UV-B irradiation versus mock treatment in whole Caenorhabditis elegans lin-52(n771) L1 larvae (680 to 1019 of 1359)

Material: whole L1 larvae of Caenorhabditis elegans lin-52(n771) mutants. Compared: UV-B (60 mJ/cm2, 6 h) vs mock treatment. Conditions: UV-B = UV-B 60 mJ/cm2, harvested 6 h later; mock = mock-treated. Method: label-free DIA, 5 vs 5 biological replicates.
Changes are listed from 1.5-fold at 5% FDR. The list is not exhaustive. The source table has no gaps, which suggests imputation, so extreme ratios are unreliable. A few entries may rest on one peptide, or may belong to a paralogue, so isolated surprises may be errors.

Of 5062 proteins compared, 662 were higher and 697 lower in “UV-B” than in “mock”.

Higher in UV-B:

| gene name | protein | fold | consistent replicates |
| --- | --- | --- | --- |
| fbxa-99 | F-box A protein | 1.9-fold | 5/5 |
| CELE_F20A1.10 | Transcellular chaperone signaling (X)cross tissue | 1.9-fold | 5/5 |
| C32D5.8 | protein-disulfide reductase | 1.9-fold | 5/5 |
| ztf-3 | Zinc finger putative Transcription Factor family | 1.9-fold | 5/5 |
| ttr-30 | TransThyretin-Related family domain | 1.9-fold | 5/5 |
| flp-12 | FMRF-Like Peptide | 1.9-fold | 5/5 |
| sup-36 | SUPpressor | 1.9-fold | 5/5 |
| rnh-1.0 | ribonuclease H | 1.9-fold | 5/5 |
| CELE_T02B11.3 | DUF19 domain-containing protein | 1.9-fold | 5/5 |
| CELE_Y105C5B.5 | DUF4440 domain-containing protein | 1.9-fold | 5/5 |
| CELE_ZK596.1 | SXP/RAL-2 family protein Ani s 5-like cation-binding domain-containing protein | 1.9-fold | 5/5 |
| lec-2 | 32 kDa GBP | 1.9-fold | 5/5 |
| CELE_F42A10.6 | MD-2-related lipid-recognition domain-containing protein | 1.9-fold | 5/5 |
| C49C3.4 | EGF-like domain-containing protein | 1.9-fold | 5/5 |
| CELE_F11C7.2 | ShKT domain-containing protein | 1.9-fold | 5/5 |
| fbxa-136 | F-box A protein | 1.9-fold | 5/5 |
| tag-38 | sphinganine-1-phosphate aldolase | 1.9-fold | 5/5 |
| CELE_F47B8.3 | Glutaredoxin domain-containing protein | 1.9-fold | 5/5 |
| CELE_F40F12.7 | CBP/p300 homolog | 1.9-fold | 5/5 |
| CELE_Y69E1A.5 | Phosphatidylethanolamine-binding protein | 1.9-fold | 5/5 |
| CELE_F55G11.2 | CUB-like domain-containing protein | 1.9-fold | 5/5 |
| suds-3 | DUF2040 domain-containing protein | 1.9-fold | 5/5 |
| clec-52 | C-type LECtin | 1.9-fold | 4/5 |
| icp-1 | InCenP homolog | 1.9-fold | 5/5 |
| CELE_Y43F8C.6 | Chromatin complexes subunit BAP18 | 1.9-fold | 5/5 |
| C27D6.12 | Secreted protein | 1.9-fold | 5/5 |
| attf-2 | AT hook Transcription Factor family | 1.9-fold | 5/5 |
| hpo-26 | CC domain-containing protein | 1.9-fold | 5/5 |
| clec-146 | C-type LECtin | 1.9-fold | 5/5 |
| C30F2.3 | Intrinsically Disordered Protein, expressed in Pharynx | 1.9-fold | 5/5 |
| CELE_M04F3.4 | EF-hand domain-containing protein | 1.9-fold | 5/5 |
| clec-63 | C-type LECtin | 1.9-fold | 5/5 |
| CELE_T12D8.5 | Secreted protein | 1.9-fold | 5/5 |
| CELE_Y34B4A.5 | DUF19 domain-containing protein | 1.9-fold | 5/5 |
| C18H7.1 | VWFA domain-containing protein | 1.9-fold | 5/5 |
| C29G2.3 | DUF5683 domain-containing protein | 1.8-fold | 5/5 |
| C33D9.13 | Uncharacterized protein | 1.8-fold | 5/5 |
| CELE_F39H2.3 | Aminomethyltransferase folate-binding domain-containing protein | 1.8-fold | 5/5 |
| CELE_F59A2.5 | L antigen family member 3 | 1.8-fold | 5/5 |
| CELE_F43G9.4 | PWWP domain-containing protein | 1.8-fold | 5/5 |
| CELE_F52E4.5 | Fucose-specific lectin | 1.8-fold | 5/5 |
| C49F5.7 | Acyl carrier protein | 1.8-fold | 5/5 |
| CELE_R13H4.2 | Uncharacterized protein | 1.8-fold | 5/5 |
| ttr-27 | TransThyretin-Related family domain | 1.8-fold | 5/5 |
| CELE_Y38C1AA.9 | EGF-like domain-containing protein | 1.8-fold | 5/5 |
| CELE_F27E5.7 | DUF2147 domain-containing protein | 1.8-fold | 5/5 |
| clec-61 | C-type LECtin | 1.8-fold | 5/5 |
| bcl-11 | Mammalian BCL (B cell lymphoma) gene homologs | 1.8-fold | 5/5 |
| tank-1 | Poly [ADP-ribose] polymerase tankyrase | 1.8-fold | 5/5 |
| CELE_Y52E8A.3 | protein-disulfide reductase | 1.8-fold | 5/5 |
| mbf-1 | MBF (Multiprotein bridging factor) transcriptional coactivator | 1.8-fold | 5/5 |
| CELE_F25H5.10 | Uncharacterized protein | 1.8-fold | 5/5 |
| CELE_F19B10.1 | FAM192A_Fyv6_N domain-containing protein | 1.8-fold | 5/5 |
| gem-4 | Gon-2 Extragenic Modifier | 1.8-fold | 5/5 |
| C54E10.6 | Protein MNN4-like | 1.8-fold | 5/5 |
| CELE_T23B12.8 | Putative glycoprotein hormone-beta5 | 1.8-fold | 5/5 |
| tnt-3 | TropoNin T | 1.8-fold | 5/5 |
| CELE_K02D10.1 | Glycerol-3-phosphate phosphatase | 1.8-fold | 5/5 |
| C42D4.18 | Uncharacterized protein | 1.8-fold | 5/5 |
| CELE_F16H6.10 | FTH domain-containing protein | 1.8-fold | 5/5 |
| fbxa-76 | F-box A protein | 1.8-fold | 5/5 |
| maph-1.3 | Microtubule-Associated Protein Homolog | 1.8-fold | 5/5 |
| C15B12.8 | sarcosine oxidasee (formaldehyde-forming) | 1.8-fold | 5/5 |
| CELE_T16G1.6 | CHK kinase-like domain-containing protein | 1.8-fold | 5/5 |
| CELE_F53F1.6 | Protein containing ALS2cr12 (ALS2CR12) signature | 1.8-fold | 5/5 |
| CELE_ZK287.1 | CRC domain-containing protein | 1.8-fold | 5/5 |
| C52A10.1 | Carboxylic ester hydrolase | 1.8-fold | 5/5 |
| CELE_F29A7.4 | CB1 cannabinoid receptor-interacting protein 1 | 1.8-fold | 5/5 |
| CELE_M28.8 | Protein tweety homolog | 1.8-fold | 5/5 |
| T19H5.4 | Uncharacterized protein T19H5.4 | 1.8-fold | 5/5 |
| CELE_F58H1.7 | Prohormone-4 | 1.8-fold | 5/5 |
| ttr-51 | TransThyretin-Related family domain | 1.8-fold | 5/5 |
| C07G3.15 | T20D4.11-like domain-containing protein | 1.8-fold | 5/5 |
| ipla-2 | Intracellular phospholipase A2 | 1.8-fold | 5/5 |
| C44E4.4 | Lupus La protein | 1.8-fold | 5/5 |
| CELE_Y73B6BL.27 | CS domain-containing protein | 1.8-fold | 5/5 |
| CELE_T11B7.5 | Secreted protein | 1.8-fold | 5/5 |
| phat-2 | PHAryngeal gland Toxin-related | 1.8-fold | 5/5 |
| CELE_F18E9.3 | Clip domain-containing protein | 1.8-fold | 5/5 |
| mdt-26 | TFIIS N-terminal domain-containing protein | 1.8-fold | 5/5 |
| C29F3.7 | CUB-like domain-containing protein | 1.8-fold | 5/5 |
| hoe-1 | Zinc phosphodiesterase ELAC protein 2 homolog | 1.8-fold | 5/5 |
| CELE_F54D5.3 | NIM-2 protein | 1.8-fold | 5/5 |
| CELE_Y39G8B.9 | ShKT domain-containing protein | 1.8-fold | 5/5 |
| C17H12.4 | Carboxylesterase type B domain-containing protein | 1.8-fold | 5/5 |
| CELE_E04F6.8 | Cuticle protein | 1.8-fold | 5/5 |
| CELE_F26G1.5 | Domain of unknown function DB domain-containing protein | 1.8-fold | 5/5 |
| lec-11 | Galectin | 1.8-fold | 5/5 |
| C06G3.6 | ZZ-type domain-containing protein | 1.8-fold | 5/5 |
| aly-2 | Ref/ALY RNA export adaptor family | 1.8-fold | 5/5 |
| F08B12.4 | Uncharacterized protein F08B12.4 | 1.8-fold | 5/5 |
| hmg-1.1 | HMG box domain-containing protein | 1.8-fold | 5/5 |
| math-41 | MATH (Meprin-associated Traf homology) domain containing | 1.7-fold | 5/5 |
| CELE_T20B5.2 | Uncharacterized protein | 1.7-fold | 5/5 |
| ttr-31 | TransThyretin-Related family domain | 1.7-fold | 5/5 |
| gst-30 | Glutathione S-Transferase | 1.7-fold | 5/5 |
| ttr-23 | TransThyretin-Related family domain | 1.7-fold | 5/5 |
| hsp-43 | Heat Shock Protein | 1.7-fold | 5/5 |
| CELE_T10B10.3 | RUN domain-containing protein | 1.7-fold | 5/5 |
| CELE_R05A10.2 | Secreted phosphoprotein 1 | 1.7-fold | 5/5 |
| CELE_E04F6.9 | Periplasmic protein | 1.7-fold | 5/5 |
| impk-1 | Kinase | 1.7-fold | 5/5 |
| CELE_K05F6.10 | MATH domain-containing protein | 1.7-fold | 5/5 |
| hpo-15 | Amine oxidase domain-containing protein | 1.7-fold | 5/5 |
| CELE_ZK1128.7 | SHSP domain-containing protein | 1.7-fold | 5/5 |
| ttr-39 | TransThyretin-Related family domain | 1.7-fold | 5/5 |
| mec-5 | MEC-5 | 1.7-fold | 5/5 |
| CELE_F02H6.2 | DUF4200 domain-containing protein | 1.7-fold | 5/5 |
| lect-2 | Leukocyte cell-derived chemotaxin-2 homolog | 1.7-fold | 5/5 |
| CELE_F13C5.2 | Bromo domain-containing protein | 1.7-fold | 5/5 |
| CELE_F39H12.2 | ANAPC4_WD40 domain-containing protein | 1.7-fold | 5/5 |
| CELE_H34I24.2 | CUB domain-containing protein | 1.7-fold | 5/5 |
| srp-7 | Serpin domain-containing protein | 1.7-fold | 5/5 |
| C15F1.1 | Uncharacterized protein | 1.7-fold | 5/5 |
| feh-1 | Mammalian FE65 Homolog | 1.7-fold | 5/5 |
| C06A12.3 | GSKIP domain-containing protein | 1.7-fold | 5/5 |
| CELE_R08E3.1 | EGF-like domain-containing protein | 1.7-fold | 5/5 |
| glb-3 | GLoBin related | 1.7-fold | 5/5 |
| B0205.8 | TFG domain-containing protein | 1.7-fold | 5/5 |
| gst-34 | Glutathione S-Transferase | 1.7-fold | 5/5 |
| C33A12.3 | UPF0462 protein C4orf33 homolog | 1.7-fold | 5/5 |
| CELE_K11D12.11 | BPTI/Kunitz inhibitor domain-containing protein | 1.7-fold | 5/5 |
| rsy-1 | Regulator of SYnapse formation | 1.7-fold | 5/5 |
| B0261.7 | Zf-tcix domain-containing protein | 1.7-fold | 5/5 |
| CELE_Y4C6B.7 | Activin_recp domain-containing protein | 1.7-fold | 5/5 |
| CELE_Y67D2.7 | Early ELOngation arrest | 1.7-fold | 5/5 |
| unc-122 | Olfactomedin-like domain-containing protein | 1.7-fold | 5/5 |
| idi-1 | Isopentenyl Diphosphate Isomerase | 1.7-fold | 5/5 |
| CELE_K06A9.1 | VWFA domain-containing protein | 1.7-fold | 5/5 |
| CELE_Y65B4A.1 | 17S U2 SnRNP complex component HTATSF1 | 1.7-fold | 5/5 |
| clec-5 | C-type LECtin | 1.7-fold | 5/5 |
| clec-218 | C-type LECtin | 1.7-fold | 5/5 |
| CELE_F25E5.2 | Uncharacterized protein | 1.7-fold | 5/5 |
| skr-16 | SKp1 Related (Ubiquitin ligase complex component) | 1.7-fold | 5/5 |
| CELE_K02F3.9 | DUF148 domain-containing protein | 1.7-fold | 5/5 |
| nex-2 | Annexin | 1.7-fold | 5/5 |
| lys-8 | LYSozyme | 1.7-fold | 5/5 |
| snrp-27 | Small Nuclear RibonucleoProtein homolog | 1.7-fold | 5/5 |
| ttr-21 | TransThyretin-Related family domain | 1.7-fold | 5/5 |
| CELE_K04F10.7 | Protein FAM76A | 1.7-fold | 5/5 |
| CELE_F28A12.3 | Protein quiver | 1.7-fold | 5/5 |
| CELE_Y65B4BL.1 | Domain of unknown function DB domain-containing protein | 1.7-fold | 5/5 |
| tli-1 | ToLlIp homolog | 1.7-fold | 5/5 |
| sod-1 | Superoxide dismutase [Cu-Zn] | 1.7-fold | 5/5 |
| CELE_T07F10.3 | RRM domain-containing protein | 1.7-fold | 5/5 |
| pqn-52 | Prion-like-(Q/N-rich)-domain-bearing protein | 1.7-fold | 5/5 |
| CELE_ZK185.1 | C2H2-type domain-containing protein | 1.7-fold | 5/5 |
| skr-5 | SKp1 Related (Ubiquitin ligase complex component) | 1.7-fold | 5/5 |
| hmg-11 | HMG | 1.7-fold | 5/5 |
| CELE_K09E9.3 | Uncharacterized protein | 1.7-fold | 5/5 |
| sek-3 | SAPK/ERK kinase | 1.7-fold | 5/5 |
| ttr-24 | TransThyretin-Related family domain | 1.7-fold | 5/5 |
| dct-17 | DAF-16/FOXO Controlled, germline Tumor affecting | 1.7-fold | 5/5 |
| maph-1.2 | Microtubule-Associated Protein Homolog | 1.7-fold | 5/5 |
| ccg-1 | Conserved Cysteine/Glycine domain protein | 1.7-fold | 5/5 |
| cpn-4 | Calponin-homology (CH) domain-containing protein | 1.7-fold | 5/5 |
| clec-57 | C-type LECtin | 1.7-fold | 4/5 |
| ifb-2 | Intermediate filament protein ifb-2 | 1.7-fold | 5/5 |
| CELE_Y56A3A.19 | Acyl carrier protein | 1.7-fold | 4/5 |
| taf-3 | TAF (TBP-associated transcription factor) family | 1.7-fold | 5/5 |
| sel-13 | Suppressor/Enhancer of Lin-12 | 1.7-fold | 5/5 |
| CELE_Y53G8AR.9 | C3H1-type domain-containing protein | 1.6-fold | 5/5 |
| did-2 | Doa4-Independent Degradation, homologous to yeast Did2 | 1.6-fold | 5/5 |
| dab-1 | DAB (Drosophila disabled) homolog | 1.6-fold | 5/5 |
| CELE_F13H8.1 | Enhancer of polycomb-like protein | 1.6-fold | 5/5 |
| CELE_F25H9.6 | Flavoprotein domain-containing protein | 1.6-fold | 5/5 |
| CELE_Y54G2A.75 | Thioredoxin-like protein | 1.6-fold | 5/5 |
| C25A1.4 | RRM domain-containing protein | 1.6-fold | 5/5 |
| CELE_R05A10.1 | Abnormal cell migration protein 18-like fibronectin type I domain-containing protein | 1.6-fold | 5/5 |

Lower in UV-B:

| gene | description | fold | consistent replicates |
| --- | --- | --- | --- |
| cdr-7 | CaDmium Responsive | 1.9-fold | 5/5 |
| C44C10.11 | Rhoptry protein | 1.9-fold | 5/5 |
| CELE_K09G1.1 | MARVEL domain-containing protein | 1.9-fold | 5/5 |
| rps-22 | Ribosomal Protein, Small subunit | 1.9-fold | 5/5 |
| CELE_T23G7.3 | G-patch domain-containing protein | 1.9-fold | 5/5 |
| gst-27 | Glutathione S-Transferase | 1.9-fold | 5/5 |
| ugt-45 | UDP-GlucuronosylTransferase | 1.9-fold | 5/5 |
| CELE_ZK1248.13 | Uncharacterized protein | 1.9-fold | 5/5 |
| CELE_Y67D2.4 | CP-type G domain-containing protein | 1.9-fold | 5/5 |
| CELE_F10C2.5 | alpha-1,2-Mannosidase | 1.9-fold | 5/5 |
| CELE_T10G3.3 | Abnormal cell migration protein 18-like fibronectin type I domain-containing protein | 1.9-fold | 5/5 |
| nol-6 | Nucleolar protein 6 | 1.9-fold | 5/5 |
| CELE_F28H6.4 | SPK domain-containing protein | 1.9-fold | 5/5 |
| drh-1 | Dicer Related Helicase | 1.9-fold | 5/5 |
| CELE_F57C2.5 | Strictosidine synthase conserved region domain-containing protein | 1.9-fold | 5/5 |
| pmt-2 | Phosphoethanolamine N-methyltransferase 2 | 1.9-fold | 5/5 |
| acl-6 | Probable glycerol-3-phosphate acyltransferase, mitochondrial | 1.9-fold | 5/5 |
| CELE_T02C5.1 | TNFR-Cys domain-containing protein | 1.9-fold | 5/5 |
| F01G4.6 | Phosphate carrier protein, mitochondrial | 1.9-fold | 5/5 |
| C08F8.9 | Uncharacterized protein | 1.9-fold | 5/5 |
| K11H3.3 | Putative tricarboxylate transport protein, mitochondrial | 1.9-fold | 5/5 |
| set-29 | SET (Trithorax/polycomb) domain containing | 1.9-fold | 5/5 |
| CELE_Y39A1A.20 | Uncharacterized protein | 1.9-fold | 5/5 |
| scpl-4 | Mitochondrial import inner membrane translocase subunit TIM50 | 1.9-fold | 5/5 |
| hpo-3 | Chitin synthase | 1.9-fold | 5/5 |
| CELE_K07F5.15 | Leydig cell tumor 10 kDa protein homolog | 1.9-fold | 5/5 |
| CELE_K07G5.5 | Cation efflux protein cytoplasmic domain-containing protein | 1.9-fold | 5/5 |
| imp-3 | IntraMembrane Protease (IMPAS) family | 1.9-fold | 5/5 |
| CELE_F08G12.1 | Rab-like protein 6 | 1.9-fold | 5/5 |
| cyp-29a2 | CYtochrome P450 family | 1.9-fold | 5/5 |
| paqr-1 | Progestin and adipoQ receptor-like protein 1 | 1.9-fold | 5/5 |
| CELE_T21C9.6 | Phosphoenolpyruvate synthase | 1.9-fold | 5/5 |
| yif-1 | YIP1-Interacting Factor homolog | 1.9-fold | 5/5 |
| C30H6.9 | Altered inheritance of mitochondria protein 36, mitochondrial | 1.9-fold | 5/5 |
| CELE_K09H9.2 | Sister chromatid cohesion protein DCC1 | 1.9-fold | 5/5 |
| zipt-2.4 | Zrt (ZRT), Irt-(IRT-) like Protein Transporter | 1.9-fold | 5/5 |
| CELE_W10D9.3 | MKRN2 opposite strand protein-like C-terminal domain-containing protein | 1.9-fold | 5/5 |
| CELE_F26A3.1 | Lipid droplet-associated hydrolase | 1.9-fold | 5/5 |
| C15C6.4 | Ribonuclease P protein subunit p29 | 1.9-fold | 5/5 |
| acs-22 | Fatty Acid CoA Synthetase family | 1.9-fold | 5/5 |
| mtk-1 | MTK1/MEKK4 homolog | 1.9-fold | 5/5 |
| fmo-5 | Flavin-containing monooxygenase | 1.9-fold | 5/5 |
| haf-9 | HAlF transporter (PGP related) | 1.8-fold | 5/5 |
| CELE_Y71H2B.5 | Aminotran_5 domain-containing protein | 1.8-fold | 5/5 |
| metl-2 | MEthylTransferase Like | 1.8-fold | 5/5 |
| CELE_H28G03.1 | RRM domain-containing protein | 1.8-fold | 5/5 |
| sulp-8 | SULfate Permease family | 1.8-fold | 5/5 |
| CELE_T19A5.1 | TPR_REGION domain-containing protein | 1.8-fold | 5/5 |
| CELE_F40G9.5 | Uncharacterized protein | 1.8-fold | 5/5 |
| CELE_H06H21.8 | CHK kinase-like domain-containing protein | 1.8-fold | 5/5 |
| CELE_ZC8.6 | Phosphatidylinositol 4-kinase type 2 | 1.8-fold | 5/5 |
| ech-7 | Enoyl-CoA Hydratase | 1.8-fold | 5/5 |
| CELE_F22D3.6 | Paracaspase | 1.8-fold | 5/5 |
| klp-4 | Kinesin-like protein | 1.8-fold | 5/5 |
| C41D11.3 | Cysteine/serine-rich nuclear protein N-terminal domain-containing protein | 1.8-fold | 5/5 |
| ugt-62 | UDP-glucuronosyltransferase | 1.8-fold | 5/5 |
| igcm-3 | ImmunoGlobulin-like Cell adhesion Molecule family | 1.8-fold | 5/5 |
| aman-2 | Alpha-mannosidase | 1.8-fold | 5/5 |
| smg-7 | DNA/RNA-binding domain-containing protein | 1.8-fold | 5/5 |
| CELE_T02G5.3 | EF-hand domain-containing protein | 1.8-fold | 5/5 |
| CELE_F54D7.2 | EthanolaminePhosphoTransferase 1 homolog | 1.8-fold | 5/5 |
| acs-5 | Fatty Acid CoA Synthetase family | 1.8-fold | 5/5 |
| CELE_ZC416.6 | Peptidase M1 leukotriene A4 hydrolase/aminopeptidase C-terminal domain-containing protein | 1.8-fold | 5/5 |
| rab-39 | Ras-related protein rab-39 | 1.8-fold | 5/5 |
| CELE_R07E3.1 | Pept_C1 domain-containing protein | 1.8-fold | 5/5 |
| zipt-9 | Zrt (ZRT), Irt-(IRT-) like Protein Transporter | 1.8-fold | 5/5 |
| CELE_Y52B11A.10 | MI domain-containing protein | 1.8-fold | 5/5 |
| CELE_F29C4.2 | Mitochondrial cytochrome c oxidase subunit VIc/VIIs domain-containing protein | 1.8-fold | 5/5 |
| skn-1 | Protein skinhead-1 | 1.8-fold | 5/5 |
| atln-1 | ATLastiN (Endoplasmic reticulum GTPase) related | 1.8-fold | 5/5 |
| nhr-140 | Nuclear Hormone Receptor family | 1.8-fold | 5/5 |
| hpo-28 | Major sperm protein | 1.8-fold | 5/5 |
| ncl-1 | B-box type zinc finger protein ncl-1 | 1.8-fold | 5/5 |
| CELE_F10E7.6 | Uncharacterized protein | 1.8-fold | 5/5 |
| CELE_F21D5.3 | Multicopper oxidase | 1.8-fold | 5/5 |
| CELE_F56A8.3 | Disease resistance R13L4/SHOC-2-like LRR domain-containing protein | 1.8-fold | 5/5 |
| CELE_F52H2.1 | JmjC domain-containing protein | 1.8-fold | 5/5 |
| C18A11.3 | DUF4309 domain-containing protein | 1.8-fold | 5/5 |
| CELE_Y50D7A.3 | phosphorylase kinase | 1.8-fold | 5/5 |
| cdt-1 | CDT (S. pombe CDC10 Dependent Transcript) homolog | 1.8-fold | 5/5 |
| orc-5 | ORC (Origin Recognition Complex) subunit | 1.8-fold | 5/5 |
| ubc-6 | UBiquitin Conjugating enzyme | 1.8-fold | 5/5 |
| CELE_Y87G2A.13 | Lysosomal cobalamin transporter | 1.8-fold | 5/5 |
| syp-1 | Synaptonemal complex protein SYP-1 | 1.8-fold | 5/5 |
| mct-6 | MonoCarboxylate Transporter family | 1.8-fold | 5/5 |
| rpl-30 | Ribosomal Protein, Large subunit | 1.8-fold | 5/5 |
| gly-7 | Probable N-acetylgalactosaminyltransferase 7 | 1.8-fold | 5/5 |
| dhs-2 | DeHydrogenases, Short chain | 1.8-fold | 5/5 |
| C33H5.8 | RNA polymerase II-associated protein 3 | 1.8-fold | 5/5 |
| egl-15 | Myoblast growth factor receptor egl-15 | 1.8-fold | 5/5 |
| CELE_T03G11.6 | DREV methyltransferase | 1.8-fold | 5/5 |
| ant-1.1 | Adenine Nucleotide Translocator | 1.8-fold | 5/5 |
| pri-1 | DNA primase small subunit | 1.8-fold | 5/5 |
| lron-7 | ELRR (Extracellular Leucine-Rich Repeat) ONly | 1.8-fold | 5/5 |
| drh-3 | Dicer Related Helicase | 1.8-fold | 5/5 |
| cua-1 | CU (Copper) ATPase | 1.8-fold | 5/5 |
| CELE_Y54H5A.2 | Protein HGH1 homolog | 1.8-fold | 5/5 |
| avr-15 | Ig-like domain-containing protein | 1.8-fold | 5/5 |
| CELE_F56A8.5 | F-box domain-containing protein | 1.8-fold | 5/5 |
| CELE_F15D3.6 | PRELI/MSF1 domain-containing protein | 1.8-fold | 5/5 |
| CELE_Y39A3CL.4 | TLDc domain-containing protein | 1.8-fold | 5/5 |
| CELE_T05H4.4 | NADH-cytochrome b5 reductase | 1.8-fold | 5/5 |
| CELE_F17H10.1 | GPI inositol-deacylase | 1.8-fold | 5/5 |
| CELE_R186.3 | ADP-ribosylation factor-related protein 1 | 1.8-fold | 5/5 |
| C04F12.1 | Piwi domain-containing protein | 1.8-fold | 5/5 |
| mrps-21 | Mitochondrial Ribosomal Protein, Small | 1.8-fold | 5/5 |
| pmr-1 | Calcium-transporting ATPase | 1.8-fold | 5/5 |
| timm-23 | Translocase, Inner Mitochondrial Membrane | 1.8-fold | 5/5 |
| CELE_R03E9.2 | Glycosyl hydrolase family 63 C-terminal domain-containing protein | 1.8-fold | 5/5 |
| ero-1 | Endoplasmic Reticulum Oxidase | 1.8-fold | 5/5 |
| CELE_Y92H12A.5 | tRNA (32-2'-O)-methyltransferase regulator THADA | 1.8-fold | 5/5 |
| CELE_Y87G2A.2 | Acyl-coenzyme A thioesterase 8 | 1.8-fold | 5/5 |
| bcs-1 | BCS1 (Mitochondrial chaperone) homolog | 1.8-fold | 5/5 |
| kdp-1 | KASH (Klarsicht/ANC-1/Syne Homology) Domain Protein | 1.8-fold | 5/5 |
| C26B2.7 | Cytochrome c oxidase assembly protein COX20, mitochondrial | 1.8-fold | 5/5 |
| CELE_T14G8.3 | Hypoxia up-regulated protein 1 | 1.8-fold | 5/5 |
| CELE_T20D3.6 | HIG1 domain-containing protein | 1.8-fold | 5/5 |
| dao-2 | Dauer or Aging adult Overexpression | 1.8-fold | 5/5 |
| CELE_W03G9.8 | Mitotic spindle organiZing protein (MOZART) homolog | 1.8-fold | 5/5 |
| dhs-24 | DeHydrogenases, Short chain | 1.7-fold | 5/5 |
| CELE_ZC328.3 | VASt domain-containing protein | 1.7-fold | 5/5 |
| CELE_T14B4.1 | tRNA/rRNA methyltransferase SpoU type domain-containing protein | 1.7-fold | 5/5 |
| abtm-1 | ABC Transporter, Mitochondrial | 1.7-fold | 5/5 |
| hpo-19 | NADH-cytochrome b5 reductase | 1.7-fold | 5/5 |
| CELE_R04F11.5 | Mitochondrial import inner membrane translocase subunit Tim29 | 1.7-fold | 5/5 |
| rps-20 | Ribosomal Protein, Small subunit | 1.7-fold | 5/5 |
| abcf-2 | ABC transporter, class F | 1.7-fold | 5/5 |
| clec-48 | C-type LECtin | 1.7-fold | 5/5 |
| coq-1 | COenzyme Q (Ubiquinone) biosynthesis | 1.7-fold | 5/5 |
| CELE_R151.2 | ribose-phosphate diphosphokinase | 1.7-fold | 5/5 |
| ncx-4 | Na/Ca eXchangers | 1.7-fold | 5/5 |
| pqn-53 | Prion-like-(Q/N-rich)-domain-bearing protein | 1.7-fold | 5/5 |
| acl-11 | ACyLtransferase-like | 1.7-fold | 5/5 |
| CELE_H20J04.9 | Methyltransferase domain-containing protein | 1.7-fold | 5/5 |
| ten-1 | Teneurin-1 | 1.7-fold | 5/5 |
| Y39B6A.34 | COA8 family protein Y39B6A.34, mitochondrial | 1.7-fold | 5/5 |
| CELE_Y53C12A.3 | Protein YIPF | 1.7-fold | 5/5 |
| CELE_Y37E11AM.3 | 3-dehydrosphinganine reductase | 1.7-fold | 5/5 |
| CELE_D1081.7 | HTH OST-type domain-containing protein | 1.7-fold | 4/5 |
| C39D10.8 | DUF4440 domain-containing protein | 1.7-fold | 5/5 |
| rps-18 | Ribosomal Protein, Small subunit | 1.7-fold | 5/5 |
| rpl-14 | Ribosomal Protein, Large subunit | 1.7-fold | 5/5 |
| abts-3 | Anion transporter ABTS-3 | 1.7-fold | 5/5 |
| hpo-12 | Mitochondrial thiamine pyrophosphate carrier | 1.7-fold | 5/5 |
| tost-1 | Protein tost-1 | 1.7-fold | 5/5 |
| CELE_Y43F4B.9 | methylated diphthine methylhydrolase | 1.7-fold | 5/5 |
| mdf-2 | MAD (Yeast Mitosis arrest DeFicient) related | 1.7-fold | 5/5 |
| pri-2 | DNA primase large subunit | 1.7-fold | 5/5 |
| acl-2 | Putative 1-acyl-sn-glycerol-3-phosphate acyltransferase acl-2 | 1.7-fold | 5/5 |
| CELE_F22B5.4 | Cytochrome c oxidase subunit 4 | 1.7-fold | 5/5 |
| rde-8 | RNase NYN domain-containing protein | 1.7-fold | 5/5 |
| uggt-1 | UDP-Glucose Glycoprotein glucosylTransferase | 1.7-fold | 5/5 |
| mrpl-53 | Mitochondrial Ribosomal Protein, Large | 1.7-fold | 5/5 |
| CELE_T03F7.7 | CRAL-TRIO domain-containing protein | 1.7-fold | 5/5 |
| poml-3 | PON (Paraoxonase) and MEC-6 Like | 1.7-fold | 5/5 |
| ctps-1 | CTP synthase | 1.7-fold | 5/5 |
| cox-11 | Cytochrome OXidase assembly protein | 1.7-fold | 5/5 |
| CELE_Y82E9BR.16 | Major facilitator superfamily (MFS) profile domain-containing protein | 1.7-fold | 5/5 |
| rgs-4 | Regulator of G protein Signaling | 1.7-fold | 5/5 |
| CELE_W02B12.11 | N-acetyllactosamine synthase | 1.7-fold | 5/5 |
| CELE_Y55F3AR.2 | Thioredoxin domain-containing protein | 1.7-fold | 5/5 |
| sca-1 | Calcium-transporting ATPase | 1.7-fold | 5/5 |
| cyp-25a3 | CYtochrome P450 family | 1.7-fold | 5/5 |
| D2023.4 | Thialysine N-epsilon-acetyltransferase | 1.7-fold | 5/5 |
| CELE_F46C5.9 | WD_REPEATS_REGION domain-containing protein | 1.7-fold | 5/5 |
| tag-10 | DPPIV_N domain-containing protein | 1.7-fold | 4/5 |
| mcm-2 | DNA helicase | 1.7-fold | 5/5 |
| glo-1 | Gut granule LOss | 1.7-fold | 5/5 |
| C11D2.4 | Queuosine 5'-phosphate N-glycosylase/hydrolase | 1.7-fold | 5/5 |
| tre-1 | Trehalase | 1.7-fold | 5/5 |
| trap-1 | TRanslocon-Associated Protein | 1.7-fold | 5/5 |